Negative-ion lipid profile of blood plasma from lean db/m control mice

Plasma was collected from db/m mice, the lean heterozygous controls for the db/db model of type 2 diabetes, and its lipids were measured by reversed-phase LC-MS in negative ion mode. This mode captures free fatty acids and acidic phospholipids well. Phosphatidylcholines appear only as adducts, and lysophosphatidylcholines, sphingomyelins, cholesteryl esters and triglycerides are not covered.

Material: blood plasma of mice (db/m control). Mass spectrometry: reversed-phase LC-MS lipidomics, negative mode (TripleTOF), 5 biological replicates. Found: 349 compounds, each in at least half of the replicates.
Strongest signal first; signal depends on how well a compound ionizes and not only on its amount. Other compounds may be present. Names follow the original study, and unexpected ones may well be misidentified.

Rank	Metabolite
1	FA 18:1
2	FA 18:2
3	PC 34:2
4	PC 36:2
5	FA 20:0
6	Arachidonic acid
7	PE 34:0
8	PI 38:4
9	LPE 22:6
10	PC 38:6
11	PC 36:3
12	PE P-40:6
13	PC 36:4
14	FA 20:1
15	PE P-38:6
16	PC 34:0
17	PE P-38:5
18	PC 36:1
19	LPE 20:4
20	PE 38:6
21	PC 40:9
22	PC 38:4
23	LPE 18:2
24	PC 36:5
25	PE P-40:5
26	PC 38:5
27	PS 42:4
28	PE P-38:4
29	PE 38:4
30	PI 38:3
31	LPE 18:0
32	PC 40:6
33	FA 24:1
34	PE 36:2
35	LPE 16:0
36	PE 40:6
37	PC 38:3 or PS 42:2
38	PE 38:5
39	FA 22:0
40	FA 20:2
41	PE P-36:4
42	PI 36:4
43	FA 24:0
44	PE 34:2
45	CL 74:3
46	PE 36:3
47	PE P-40:4
48	PS 34:0
49	FA 22:1
50	PC 34:3
51	PC 38:2
52	PC 40:5
53	PC 40:8
54	LPE 18:1
55	PE P-38:3
56	PC 38:7
57	LPE 22:5
58	PI 36:2
59	PE P-40:3
60	PI 38:5
61	PE P-36:3
62	PI 37:4
63	PC 32:0
64	PC 32:1
65	PE P-34:2
66	PE P-36:2
67	PE P-36:1
68	PE 40:7
69	PE P-36:5
70	PE 36:5
71	CL 74:5
72	PC 33:2
73	PE P-42:6
74	PC 35:2
75	CL 74:9
76	PI 36:3
77	PS 42:8
78	PE P-42:5
79	PC 37:2
80	PI 34:2
81	PE 36:1
82	PI 39:4
83	PC 38:1
84	PC 40:7
85	PI 40:5
86	PE 40:5
87	PE 38:3
88	PE 34:1
89	LPE 20:3
90	MGDG 37:4
91	PE P-38:1
92	LPE 20:5
93	PE P-42:4
94	PI 40:6
95	PE P-34:1
96	PI 36:1
97	PC 33:1
98	PC 32:2
99	PC 42:10
100	PC 40:4
101	PI 40:4
102	PC 36:0
103	PE P-38:2
104	PC 35:1
105	PC 37:6
106	PI 38:6
107	PC 39:6
108	PC 36:6
109	PC 37:1
110	PC 37:4
111	PC 35:3
112	PE 37:5
113	PC 35:4
114	FA 22:3
115	PC 42:11 or PS 46:10
116	PE P-40:2
117	PC 42:6
118	FA 22:2
119	PC 31:0
120	PI 34:1
121	PA 34:0
122	CL 70:1
123	PE P-34:0
124	PS 36:1
125	LPE 19:0
126	PE 39:6
127	PC 40:3
128	PC 39:4
129	PG 36:2
130	PC 40:2
131	PE 38:1
132	PC 37:3
133	LPE 17:0
134	FA 24:2
135	PE 35:2
136	PE 37:4
137	PC 34:4
138	PE P-40:1
139	PC 42:9
140	PE 34:3
141	PC 35:0
142	CL 70:5
143	PS 44:10
144	PE 40:8
145	PE 40:4
146	PA 38:4
147	LPE 20:1
148	PC 39:7
149	PE 38:7
150	PE 39:4
151	PC 33:0
152	CL 78:13
153	PE P-32:0
154	PS 35:1
155	PG 36:1
156	PE P-32:1
157	PC 39:5
158	PC 42:3
159	PC 42:5
160	PS 38:4
161	LPE 20:0
162	LPE 16:1
163	PC 41:6
164	PC 30:1
165	PG 38:3
166	LPE 22:4
167	PE 37:2
168	PE P-34:3
169	PC 35:5
170	PE 41:6
171	PG 34:1
172	PS 42:9
173	PE 36:4
174	PC 40:1
175	CerP 34:1
176	LPE 20:2
177	PG 38:4
178	PE 36:0
179	PE 40:3
180	PG 38:2
181	PS 40:6
182	PC 42:7
183	PI 35:2
184	PE 39:7
185	PC 42:4
186	PE 40:2
187	PE 39:1
188	PG 36:3
189	PC 44:5
190	PC 34:5
191	PG 40:7
192	PE P-33:1
193	LPE 17:1
194	PC 42:2
195	PS 38:3
196	PS 36:2
197	CL 76:3
198	CerP 34:2
199	PG 34:2
200	PI 40:7
201	PE 42:9
202	PG 36:4
203	PS 36:3
204	PE 42:2
205	FA 24:3
206	PC 42:1
207	PE 37:6
208	PA 40:2
209	PC 39:1
210	PE 35:0
211	PG 44:12
212	PE 32:0
213	PC 44:4
214	PC 42:8
215	PA 36:3
216	PS 40:5
217	PE 37:1
218	CL 76:8
219	PE 35:3
220	LPE 22:0
221	PE 32:1
222	PC 28:0
223	PC 46:4
224	CL 68:1
225	PC 40:0
226	PE P-42:1
227	PA 42:1
228	PS 34:1
229	PE 35:1
230	CL 72:5
231	PG 33:0
232	PC 34:1
233	PA 40:6
234	LPE 24:0
235	PE P-30:0
236	PE 42:10
237	PC 44:3
238	PA 36:4
239	CL 72:3
240	PG 38:6
241	PC 44:12
242	PG 40:8
243	PE 40:1
244	PE 33:2
245	PE 35:4
246	PS 41:6
247	PC 44:11
248	PE 33:0
249	PA 33:0
250	PG 44:11
251	MGDG 34:1
252	PG 36:5
253	PA 34:1
254	PC 45:4
255	PE 42:8
256	PS 38:5
257	PE 44:3
258	PA 42:2
259	PG 40:6
260	PS 40:7
261	PS 44:12
262	PA 38:3
263	PA 32:1
264	CL 82:1
265	PA 38:1
266	PS 35:2
267	PE 33:1
268	PE 44:12
269	PC 32:3
270	PC 46:6
271	PC 43:2
272	PE 43:4
273	PG 42:10
274	PE 36:6
275	PE 44:2
276	PG 44:10
277	LPE 24:4
278	PS 38:6
279	CL 80:13
280	PG 42:8
281	PS 36:4
282	PC 41:1
283	PC 44:1
284	LPE 22:1
285	PC 46:5
286	PS 44:11
287	PA 34:2
288	PA 36:2
289	PG 38:7
290	PA 38:2
291	PE 31:1
292	PG 32:0
293	PE 34:4
294	PE 30:0
295	PC 44:2
296	PE 32:2
297	PS 37:4
298	CL 72:1
299	CL 70:7
300	MGDG 26:0
301	PE 44:10
302	PG 40:9
303	PG 38:5
304	PC 48:6
305	PA 38:6
306	PS 42:7
307	PC 43:1
308	PC 24:6
309	CL 74:8
310	PC 20:0
311	PE 43:1
312	PG 30:0
313	PE 40:9
314	CL 72:6
315	PE 41:1
316	PG 34:3
317	PC 44:10
318	PA 44:1
319	LPE 14:0
320	PS 46:6
321	PS 42:10
322	PA 35:1
323	LPE 24:1
324	PS 42:11
325	PC 46:2
326	PS 34:2
327	PA 39:6
328	PA 36:1
329	PE 42:11
330	PE 40:10
331	CL 72:8
332	PE 44:1
333	PS 40:8
334	PE 42:1
335	CL 76:9
336	PS 32:1
337	PS 36:5
338	PI 42:10
339	PC 46:1
340	PG 32:1
341	PG 42:9
342	PS 34:3
343	CL 72:7
344	PA 44:12
345	CL 74:7
346	PG 42:11
347	CL 72:4
348	CL 70:4
349	PS 42:1

Free oleic and linoleic acids and the phosphatidylcholines PC 34:2 and PC 36:2 are among the strongest signals, with PI 38:4 and LPE 22:6 also prominent. Because phosphatidylcholines ionize poorly in this mode, their ranks understate their true weight in plasma.